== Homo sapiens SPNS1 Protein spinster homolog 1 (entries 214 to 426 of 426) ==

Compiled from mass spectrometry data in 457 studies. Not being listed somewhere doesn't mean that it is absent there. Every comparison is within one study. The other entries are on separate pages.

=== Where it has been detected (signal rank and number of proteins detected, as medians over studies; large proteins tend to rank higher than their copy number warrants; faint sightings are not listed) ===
- HEK293 Flp-In cells; #4700 of 8400 (1 study)
- N/TERT-1 keratinocytes; #4200 of 6900 (1 study)
- PC-3 cells; #4200 of 6900 (5 studies, 1900 to 4400)
- Calu-3 cells; #4400 of 7400 (2 studies, 3800 to 5000)
- U2OS cells; #4100 of 6600 (4 studies, 2300 to 4600)
- A549-ACE2 cells; #3800 of 5700 (1 study)
- colorectal cancer organoids; #4100 of 6400 (1 study)
- MEL202 R625G-DEG cells; #4500 of 7900 (1 study)
- OV81.2 cells; #4300 of 7200 (1 study)
- cultured adipocytes; #4000 of 6000 (1 study)
- Flp-In 293 cells; #4500 of 7700 (1 study)
- Huh7 cells (Homo sapiens with Severe acute respiratory syndrome coronavirus 2); #4500 of 7600 (1 study)
- MOLT-4 cells; #4100 of 6100 (1 study)
- HT-29 cells; #5000 of 9100 (3 studies, 2500 to 5300)
- mobilized peripheral blood CD34+ cells; #4800 of 8300 (1 study)
- 22Rv1 cells; #4100 of 6000 (3 studies, 3200 to 4100)
- Huh7 cells (Homo sapiens with MERS coronavirus); #4400 of 6900 (1 study)
- peripheral blood mononuclear cells; #4300 of 6600 (1 study)
- WM239A cells; #4500 of 7200 (1 study)
- UT-7 cells; #4100 of 5900 (1 study)
- HCT116 cells; #4900 of 8300 (3 studies, 4300 to 7400)
- VCaP cells; #4500 of 7100 (1 study)
- BT-549 cells; #4500 of 7000 (1 study)
- 293T cells (Homo sapiens with Severe acute respiratory syndrome coronavirus 2); #4700 of 7600 (1 study)
- 293T cells; #4700 of 7600 (1 study)
- colorectal tumor; #5500 of 10000 (1 study)
- LNCaP cells; #4300 of 6300 (1 study)
- A549 cells (Homo sapiens with Influenza A virus); #4700 of 7300 (2 studies, 3800 to 5700)
- LPS141 cells; #4500 of 6600 (1 study)
- ARPE-19 cells; #5000 of 8300 (1 study)
- metastatic pancreatic ductal adenocarcinoma tumor; #4600 of 7000 (1 study)
- Huh7 cells (Homo sapiens with SARS coronavirus); #4500 of 6500 (1 study)
- pericytes; #4500 of 6500 (1 study)
- iPSC-derived neuronal cells; #4900 of 7600 (1 study)
- AsPC-1 cells; #4600 of 6700 (1 study)
- RKO cells; #4800 of 7300 (3 studies, 4100 to 4900)
- embryonic stem cells; #4800 of 7200 (3 studies, 4200 to 6000)
- A-498 cells; #4800 of 7400 (1 study)
- HaCaT cells; #5400 of 9000 (2 studies, 5200 to 5500)
- iPSC-derived cardiac cells; #4700 of 6800 (1 study)
- SaOS-2 cells; #4800 of 7000 (1 study)
- iPSC-derived neural cells; #5300 of 8300 (1 study)
- Caco-2 cells (Homo sapiens with Severe acute respiratory syndrome coronavirus 2); #5100 of 7400 (1 study)
- LS1034 cells; #5300 of 7900 (1 study)
- HT-1080 cells; #5500 of 8500 (2 studies, 5200 to 5800)
- trophectoderm-like cells; #5500 of 8600 (1 study)
- iPSC-derived astrocytes (Homo sapiens with JC polyomavirus); #5200 of 7600 (1 study)
- induced neurons; #5600 of 8700 (2 studies, 5300 to 6000)
- lung; #6000 of 9800 (2 studies, 5900 to 6100)
- Merkel cell carcinoma xenograft tumor (Homo sapiens with Mus musculus); #6400 of 11000 (1 study)
- SW1463 cells; #5800 of 8600 (1 study)
- kidney tubular epithelial cells; #6000 of 9200 (1 study)
- SW480 cells; #5900 of 8800 (2 studies, 5800 to 6100)
- LS180 cells; #6700 of 11000 (1 study)
- SK-MEL-28 cells; #7100 of 11000 (1 study)

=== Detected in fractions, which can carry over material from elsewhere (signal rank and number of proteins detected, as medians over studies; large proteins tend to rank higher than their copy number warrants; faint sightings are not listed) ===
- HEK293T cells, lysosomes; #120 of 2700 (1 study)
- A549 cells, late endosomes (Homo sapiens with Influenza A virus); #260 of 7200 (1 study)
- SK-N-AS cells, plasma membrane; #250 of 4400 (1 study)
- NB-EBC1 cells, plasma membrane; #300 of 5000 (1 study)
- lung adenocarcinoma cell lines, membranes; #220 of 2200 (1 study)
- SK-N-BE(2)-C cells, plasma membrane; #350 of 4900 (1 study)
- Kelly cells, plasma membrane; #300 of 3400 (1 study)
- NGP cells, plasma membrane; #470 of 5500 (1 study)
- IMR-5 cells, plasma membrane; #430 of 4500 (1 study)
- NBL-S cells, plasma membrane; #450 of 4800 (1 study)
- SH-SY5Y cells, plasma membrane; #440 of 4600 (1 study)
- A549 cells, early endosomes (Homo sapiens with Influenza A virus); #590 of 7400 (1 study)
- ARPE-19 cells, late endosomes; #360 of 2400 (1 study)
- NLF cells, plasma membrane; #500 of 4300 (1 study)
- IMR-90 cells, lysosomes; #300 of 1300 (1 study)
- OMM2.5 cells, extracellular vesicles; #350 of 1600 (1 study)
- K562 cells, lysosomes; #550 of 3700 (1 study)
- rhabdomyosarcoma cells, membranes; #780 of 4500 (1 study)
- neuroblastoma xenograft, plasma membrane; #860 of 4300 (1 study)
- AMO-1 cells, cell surface; #830 of 3400 (1 study)
- ARPE-19 cells, early endosomes; #760 of 2600 (1 study)
- HEK293T cells, mitochondria; #830 of 2900 (1 study)
- N/TERT keratinocytes, cell surface; #850 of 2800 (1 study)
- PNT2 cells, membranes; #910 of 3000 (1 study)
- metastatic melanoma tissue, extracellular vesicles; #1300 of 6000 (1 study)

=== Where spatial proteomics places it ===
- Golgi apparatus, including endosome and lysosome; MCF7 cells, NCI-H322 cells, U251 cells
- endoplasmic reticulum (UniProt gives lysosome and mitochondrion); MRC-5 cells, fibroblasts
- lysosome; U2OS cells, HEK293 cells

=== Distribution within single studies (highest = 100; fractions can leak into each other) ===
- biliary tract cancer cell lines 100, thyroid cancer cells 80, autonomic ganglia cancer cell lines 72, soft tissue cancer cell lines 71, down to haematopoietic and lymphoid cancer cell lines 31
- hCMEC/D3 cells plasma membrane 100, hCMEC/D3 cells crude membranes 67, HBMEC/ciB cells plasma membrane 52, HBMEC/ciB cells crude membranes 35
- BT-549 cells 100, HCC1937 cells 76, SK-BR-3 cells 69, HCC70 cells 64, down to HCC1954 cells 37
- hepatic stellate cells 100, liver sinusoidal endothelial cells 44, Kupffer cells 30, hepatocytes 26
- SK-MEL-3 cells 100, SK-MEL-1 cells 76, SH-4 cells 62, A375 cells 51, down to RPMI-7951 cells 41
- NALM-16 cells 100, BE-13 cells 95, COG-LL-394h cells 95, Kasumi-10 cells 89, down to MN-60 cells 37
- CAL-33 cells 100, SK-N-AS cells 70, HEK293T cells 58, Jurkat cells 37
- HuH-6 cells 100, HLE cells 69, HLF cells 66, HepG2 cells 65, down to Hep3B cells 44
- MIA PaCa-2 cells 100, PANC-1 cells 68, AsPC-1 cells 44, SW1990 cells 30, down to HPAC cells 1
- Huh-6 cells 100, PH5CM-LTb1 cells 92, PH5CH-LTm cells 86, HLE cells 69, down to Hep3B cells 44
- NCI-H1437 cells culture medium 100, NCI-H23 cells culture medium 34

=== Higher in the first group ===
- 6 Gy irradiation (48 h) vs untreated, in PBRM1 knockout cells [human 1BR3-hTERT immortalized fibroblasts]: 1.4x (n=2)
- gefitinib (48 h) vs untreated, both with control siRNA [human A431 epidermoid carcinoma cells]: 1.3x (n=3)
- osteogenic induction for 14 days vs growth medium (day 0), mock control cells [human ASC/TERT1 adipose-derived mesenchymal stem cells carrying an empty vector]: 1.9x (n=3)
- doxycycline-induced EWSR1-ERG knockdown vs untreated [human CHLA-25 Ewing sarcoma cells with doxycycline-inducible EWSR1-ERG shRNA]: 1.5x (n=3)
- 1% O2 vs 20% O2 for 7 days [primary human coronary artery endothelial cells cultured for 7 days]: 2.3x (n=5)
- cortical organoids (IDMA medium) vs undifferentiated iPSCs [10-week cortical organoids differentiated from human induced pluripotent stem cells vs human induced pluripotent stem cells (UCLiOO017-A-1 line)]: quantified only in IDMA organoid (n=3)
- cortical organoids (BrainPhys medium) vs undifferentiated iPSCs [10-week cortical organoids differentiated from human induced pluripotent stem cells vs human induced pluripotent stem cells (UCLiOO017-A-1 line)]: quantified only in BrainPhys organoid (n=3)
- Torin plus ATR inhibitor vs Torin alone [cultured human cells (FamC set)]: 1.6x (n=4)
- Torin plus ATR inhibitor vs Torin alone [cultured human cells (FamB set)]: 1.3x (n=4)
- 14 days of differentiation (PBS) vs undifferentiated [human neural stem cells differentiated in culture for 14 days vs human neural stem cells in culture]: 2.2x (n=3)
- 30 days of differentiation vs undifferentiated stem cells [human neocortex-derived neuroepithelial stem cell cultures]: 1.6x (n=3)
- 60 days of differentiation vs undifferentiated stem cells [human neocortex-derived neuroepithelial stem cell cultures]: 2x (n=3)
- 90 days of differentiation vs undifferentiated stem cells [human neocortex-derived neuroepithelial stem cell cultures]: 2.4x (n=3)
- WEHI-092 (10 µM, 6 h) vs DMSO [human DLD-1 colorectal cancer cells]: 1.5x (n=5)
- WEHI-092 (6 h) vs DMSO [human DLD-1 colorectal adenocarcinoma cells]: 1.5x (n=5)
- orthochromatic stage vs polychromatophilic stage [FACS-sorted erythroid cells from in vitro differentiation of human CD34+ hematopoietic stem and progenitor cells]: 1.7x (n=4)
- neoplastic parenchyma vs histologically healthy acinar parenchyma [microdissected parenchymal regions of pancreas from pancreatic ductal adenocarcinoma patients]: 11x (n=9)
- invasive carcinoma vs FOXJ1-negative epithelium [laser-microdissected epithelial cells from human fallopian tube lesions and high-grade serous carcinoma]: 1.6x (n=6)
- HSV-1 infection 36 h vs 0 h [human gingival fibroblasts cultured in vitro]: 1.6x (n=3)
- HSV-1 infection 72 h vs 0 h [human gingival fibroblasts cultured in vitro]: 1.7x (n=3)
- chloroquine vs untreated, both DDI2 knockout [human Hap1 cells]: 1.5x (n=2)
- gefitinib-resistant HCC827/GR vs parental HCC827 [human HCC827 lung adenocarcinoma cells]: 1.5x (n=3)
- cycloheximide (100 µg/ml, 24 h) vs DMSO [human HEK293 cells]: 1.3x (n=3)
- Torin2 (24 h) vs DMSO [human HMC3 microglial cells]: 1.5x (n=3)
- day 7 vs day 0 of differentiation [human imBMEP-A immortalized bone marrow erythroid progenitor cells]: 1.8x (n=8)
- induced hepatocytes vs iPSCs, both control [induced hepatocytes differentiated from human iPSCs in culture vs human induced pluripotent stem cells]: 1.9x (n=5)
- day 4 vs day 0 of neuronal differentiation [H9 human embryonic stem cells differentiating into induced neurons by NGN2 induction]: 2x (n=2)
- day 6 vs day 0 of neuronal differentiation [H9 human embryonic stem cells differentiating into induced neurons by NGN2 induction]: 2.1x (n=2)
- day 8 vs day 0 of neuronal differentiation [H9 human embryonic stem cells differentiating into induced neurons by NGN2 induction]: 2.1x (n=2)
- day 10 vs day 0 of neuronal differentiation [H9 human embryonic stem cells differentiating into induced neurons by NGN2 induction]: 2x (n=2)
- day 12 vs day 0 of neuronal differentiation [H9 human embryonic stem cells differentiating into induced neurons by NGN2 induction]: 2.3x (n=2)
- day 14 of neuronal induction vs undifferentiated iPSCs [human iPSC-derived cells carrying doxycycline-inducible NGN2, cultured feeder-free]: 1.7x (n=3)
- day 17 of differentiation vs day 0 [human induced pluripotent stem cells differentiated into keratinocytes in culture]: 2.7x (n=5)
- day 4 of differentiation vs day 0 iPSCs [human Ff-I01 iPSCs differentiated into hepatocyte-like cells in 2D culture]: 1.6x (n=2)
- day 7 of differentiation vs day 0 iPSCs [human Ff-I01 iPSCs differentiated into hepatocyte-like cells in 2D culture]: 3.4x (n=3)
- day 9 of differentiation vs day 0 iPSCs [human Ff-I01 iPSCs differentiated into hepatocyte-like cells in 2D culture]: 4x (n=3)
- day 11 of differentiation vs day 0 iPSCs [human Ff-I01 iPSCs differentiated into hepatocyte-like cells in 2D culture]: 4.4x (n=3); this study has 3 more such comparisons
- PMA vs untreated, in SNORD127-inactivated cells [human K562 cells with SNORD127 gene inactivated]: 2.5x (n=3)
- PMA vs untreated, in SNORD98-inactivated cells [human K562 cells with SNORD98 gene inactivated]: 2.1x (n=4)
- PMA vs untreated, in SNORD91A-inactivated cells [human K562 cells with SNORD91A gene inactivated]: 2.4x (n=4)
- MYLIP knockdown vs non-targeting control [lysosomes isolated by Lyso-IP from human K562 CRISPRi cells (total lysosomal extract)]: 1.5x (n=3)
- hepatocellular carcinoma tumor vs adjacent non-tumor tissue [liver tissue from patients with hepatocellular carcinoma]: 1.6x (n=124)
- hepatocellular carcinoma tumor vs matched adjacent non-tumor tissue [liver tissue of hepatocellular carcinoma patients]: 2.2x (n=8)
- day 15 of differentiation vs day 0, wild type [human LUHMES cells differentiated towards neurons in culture]: 1.8x (n=3)
- palbociclib (7 days) vs DMSO, in serum-containing medium [human MDA-MB-231 breast cancer cells]: 1.4x (n=2)
- palbociclib (7 days) vs DMSO, serum-free medium for the last 24 h [human MDA-MB-231 breast cancer cells]: 1.3x (n=3)
- day 10 vs day 1 of differentiation, with IGF1 [primary human myotubes differentiated in culture from skeletal muscle myoblasts in serum-free medium]: 2.9x (n=4)
- signet ring carcinoma cells vs non-cancerous epithelial cells [laser-microdissected cells from formalin-fixed prostate tissue of a patient with signet ring cell carcinoma]: 3.1x (n=3)
- day 18 vs day 0 of neuronal induction, 2D culture [human ReNcell neural stem cells differentiated into neurons]: 1.5x (n=2)
- day 18 vs day 0 of neuronal induction, 3D culture [human ReNcell neural stem cells differentiated into neurons]: 1.4x (n=2)
- retinoic acid (7 days) vs vehicle [human SH-SY5Y neuroblastoma cells]: quantified only in RA 7 d (n=3)
- differentiated vs undifferentiated, wild type [human SH-SY5Y neuroblastoma cells]: 1.9x (n=3)
- differentiation for 10 days vs undifferentiated, wild type [human SH-SY5Y neuroblastoma cells]: 3.8x (n=3)
- CDS2 knockout vs control sgRNA [human SK-MEL-2 melanoma cells]: 1.5x (n=4)
- PMA-differentiated M0 macrophages vs undifferentiated THP-1 monocytes [PMA-differentiated human THP-1 macrophages vs human THP-1 cells]: 3.4x (n=3)
- 10 µM L41 (72 h) vs untreated [human U251 glioblastoma cells]: 1.6x (n=3)
- TA shRNA knockdown vs wild type (10 days) [human WaGa Merkel cell carcinoma cells]: 1.8x (n=3)
- etoposide-resistant WERI-ETOR vs parental WERI-RB1 [human WERI-RB1 retinoblastoma cells]: 2.9x (n=5)

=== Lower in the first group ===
- gemcitabine (20 nM, 24 h) vs untreated [human A375 melanoma cells]: 2.3x (n=3)
- DZNep vs vehicle, SARS-CoV infected [human A549-ACE2 cells]: 1.5x (n=4)
- CRISTA (SMIM26) knockout vs scramble control [mitochondria isolated from human HEK293T cells]: 1.6x (n=4)
- LYSET knockout vs wild type [lysosomes purified from human HEK293T cells]: 2.5x (n=3)
- HNF4A DNA-binding domain deletion vs wild type, at day 16 [immature hepatocytes (day 16 of differentiation) derived from human embryonic stem cells]: 2.1x (n=4)
- testosterone, follistatin and myokine cocktail combined vs untreated [human embryonic stem cell-derived skeletal muscle myotubes (GENEA016 line) differentiated in culture]: 1.6x (n=3)
- 25 µM mitragynine (24 h) vs DMSO vehicle [human HT-29 colorectal adenocarcinoma cells]: 1.9x (n=5)
- iPSC 201B7 vs parental dermal fibroblasts [human induced pluripotent stem cells 201B7 vs human dermal fibroblasts HDF1388 in culture]: 2.2x (n=3)
- lesional psoriasis skin vs healthy control skin [laser-microdissected inner epidermis (excluding stratum corneum) of human skin biopsies]: 1.8x (n=8)
- chronic BRAF-inhibitor resistant vs parental, both DMSO-treated [human K029A melanoma cells]: 2.5x (n=3)
- ATP6V1E1 knockdown vs non-targeting control [lysosomes isolated by Lyso-IP from human K562 CRISPRi cells (total lysosomal extract)]: 1.9x (n=3)
- LNCaP prostate cancer cells vs benign RWPE-1 cells, both in MEM [human LNCaP prostate cancer cells vs human RWPE-1 benign prostate epithelial cells]: 3.3x (n=3)
- long-term estrogen-deprived (LTED) vs parental, both serum-starved and unstimulated [human MCF7 breast cancer cells]: 1.7x (n=3)
- tamoxifen-resistant (TAMR) vs parental, both serum-starved and unstimulated [human MCF7 breast cancer cells]: 1.8x (n=3)
- WEHI-092 (6 h) vs DMSO [human MDA-MB-231 breast cancer cells]: 1.7x (n=5)
- PC3 prostate cancer cells vs benign RWPE-1 cells, both in MEM [human PC3 prostate cancer cells vs human RWPE-1 benign prostate epithelial cells]: 1.5x (n=3)
- 12 h after enzymatic dissociation vs undissociated monolayer [human induced pluripotent stem cell-derived retinal pigment epithelium monolayers]: 1.4x (n=3)
- 48 h after enzymatic dissociation vs undissociated monolayer [human induced pluripotent stem cell-derived retinal pigment epithelium monolayers]: 1.9x (n=3)
- palbociclib 6 days vs 2 days [human RPE1 cells arrested in G1 with palbociclib]: 1.5x (n=3)
- palbociclib alone (enlarged) vs palbociclib plus Torin1 for 6 days [human RPE1 cells arrested in G1 with palbociclib]: 1.5x (n=3)
- enlarged cells vs contact-inhibited cells, both in palbociclib for 6 days [human RPE1 cells arrested in G1 with palbociclib]: 2.3x (n=3)
- CPSF6 knockdown vs non-silencing control, both at 37 °C [human U-2 OS osteosarcoma cells]: 1.6x (n=4)

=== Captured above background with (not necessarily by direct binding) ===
- UV-crosslinked biotinylated lipid pull-down (light channel) vs non-irradiated control [lipid pull-downs from human A549 cells fed with photoactivatable clickable sphingosine]: 6.2x (n=3)
- FLAG-PLIN5 pull-down vs FLAG-β-Gal pull-down [anti-FLAG pull-downs from human AC16 cardiomyocytes]: quantified only in PLIN5 wt IP (n=3)
- FLAG-PLIN5(Δ461-463) pull-down vs FLAG-β-Gal pull-down [anti-FLAG pull-downs from human AC16 cardiomyocytes]: quantified only in PLIN5 Δ461-463 IP (n=3)
- 3xFLAG-AMBRA1 pull-down vs 3xFLAG alone [anti-FLAG pull-downs from human CHLA-266 atypical teratoid rhabdoid tumor cells]: quantified only in CHLA266 AMBRA1 (n=5)
- ADAR1 p110 EAA mutant bait vs GFP control bait, no interferon [tagged-bait pull-downs from human Flp-In T-REx 293 cells]: 6.1x (n=3)
- ADAR1 p150 EAA mutant bait vs GFP control bait, no interferon [tagged-bait pull-downs from human Flp-In T-REx 293 cells]: 3.5x (n=3)
- ADAR1 p110 EAA mutant bait vs GFP control bait, interferon treated [tagged-bait pull-downs from human Flp-In T-REx 293 cells]: 3.5x (n=3)
- HA lysosome IP vs FLAG control IP, both DMSO-treated [lysosome immunoprecipitates (LysoIP, HA-tagged) from patient-derived glioblastoma stem-like cells vs FLAG-tag control immunoprecipitates from patient-derived glioblastoma stem-like cells]: quantified only in HA DMSO (n=4)
- HA lysosome IP vs FLAG control IP, both mepazine-treated [lysosome immunoprecipitates (LysoIP, HA-tagged) from patient-derived glioblastoma stem-like cells vs FLAG-tag control immunoprecipitates from patient-derived glioblastoma stem-like cells]: quantified only in HA mepazine (n=4)
- SLC6A8 wild-type pull-down vs GFP alone [Strep-Tactin pull-downs from human HEK293 Jump-In cells expressing Strep-HA tagged bait]: 13x (n=2)
- TMEM192-3xHA vs TMEM192-2xFLAG IP, in parental cells [lysosome immunoprecipitations from human 293T cells expressing tagged TMEM192]: quantified only in PAR HA LysoIP (n=4)
- TMEM192-3xHA vs TMEM192-2xFLAG IP, in TECPR2 mutant cells [lysosome immunoprecipitations from human 293T cells expressing tagged TMEM192]: quantified only in MUT HA LysoIP (n=4)
- FAM134B BiCAP pull-down vs control vector pull-down [anti-GFP BiCAP pull-downs from human HEK293T cells co-expressing V1 and V2 constructs]: 4.4x (n=3)
- FAM134B BiCAP pull-down vs control vector pull-down, both with Torin 1 [anti-GFP BiCAP pull-downs from human HEK293T cells co-expressing V1 and V2 constructs]: 3.9x (n=3)
- mEGFP-SEC22B pull-down vs mEGFP alone pull-down [GFP-Trap pull-downs from lentivirally transduced human HUVECs]: quantified only in SEC22B-GFP (n=3)
- galectin-9 IP vs isotype IgG IP [anti-galectin-9 immunoprecipitates from human monocyte-derived dendritic cells vs anti-IgG isotype control immunoprecipitates from human monocyte-derived dendritic cells]: quantified only in Gal9 IP (n=3)
- 673A-MA probe pull-down vs DMSO no-probe control [streptavidin pull-downs from human cells with doxycycline-induced NRAS Q61R expression after 14 days of senescence induction]: 6.9x (n=4)
- 3D spheres enriched for cancer stem cells vs adherent 2D culture [primary high-grade serous ovarian cancer cells derived from patient ascites and cultured ex vivo]: 1.9x (n=10)
- probe 2 vs Navtemadlin alone without probe [streptavidin-enriched proteins from human SJSA-1 cells photo-crosslinked with clickable probes]: quantified only in Probe 2 (n=4)
- OB-b3 probe (1 µM) vs null probe (20 µM) [biotin-azide Neutravidin pull-downs of photo-crosslinked probe-labelled proteins from human SJSA-1 cells]: quantified only in OB-b3 probe (n=4)
- PP-2 probe (5 µM) vs null probe (20 µM) [biotin-azide Neutravidin pull-downs of photo-crosslinked probe-labelled proteins from human SJSA-1 cells]: quantified only in PP-2 probe (n=4)

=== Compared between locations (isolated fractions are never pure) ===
- late vs early endosomes, infected without amphotericin B [Homo sapiens A549 cells]: 3.3x higher (n=3)
- membrane/organelle fraction vs cytosol, resting cells [Homo sapiens CD4+ T cells]: 3x higher (n=3)
- isolated cerebral vessels vs bulk cortical tissue [cortical brain tissue of healthy adult humans]: 4x higher (n=4)
- fibroblastic foci vs IPF alveoli [laser-capture microdissected formalin-fixed lung tissue from humans]: 10x lower (n=12)
- nuclear vs cytoplasmic fraction, mock-infected [Homo sapiens foreskin fibroblasts]: 3x lower (n=3)
- HBMEC/ciB vs hCMEC/D3 plasma membrane [Homo sapiens plasma membrane]: 1.9x lower (n=3)
- hepatic stellate cells vs hepatocytes [Homo sapiens]: 3.8x higher (n=3)
- neurites vs somata, wild-type ZNF804A [Homo sapiens iPSC-derived cortical neurons]: 2x lower (n=5)
- 100,000 g pellet vs 10,000 g pellet [extracellular vesicles from conditioned medium of human Jurkat cells]: quantified only in 10K pellet (n=3)
- monocytes vs CD8+ T cells [Homo sapiens]: quantified only in Monocytes (n=4)

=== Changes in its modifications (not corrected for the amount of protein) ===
- S30 phosphorylation (Q9H2V7): vvDD-IL2 vaccinia virus infection vs mock [human PANC-1 pancreatic carcinoma cells]: 1.9x higher (n=4)
- S505 phosphorylation (Q9H2V7): 10% serum (10 min) vs untreated [human cardiac myocytes (HCM) in culture]: 5.9x higher (n=4)
- T24 phosphorylation (Q9H2V7): 10% serum (10 min) vs untreated [human cardiac myocytes (HCM) in culture]: 6.5x higher (n=4)
- T24 phosphorylation (Q9H2V7): 10% serum (10 min) vs untreated [human ML-1 cells]: 5.5x higher (n=4)
- T24 phosphorylation (Q9H2V7): USP7 inhibitor (2 h) vs untreated [human retinal pigment epithelial cells]: 1.4x higher (n=3)
- T24 phosphorylation (Q9H2V7): USP7 inhibitor (4 h) vs untreated [human retinal pigment epithelial cells]: 2.1x higher (n=2)
- T24 phosphorylation (Q9H2V7): okadaic acid vs untreated [human retinal pigment epithelial cells]: 1.9x higher (n=3)
- T24 phosphorylation (Q9H2V7): SCF (8 min) vs untreated [human skin-derived mast cells cultured from skin]: quantified only in SCF 8 min (n=3)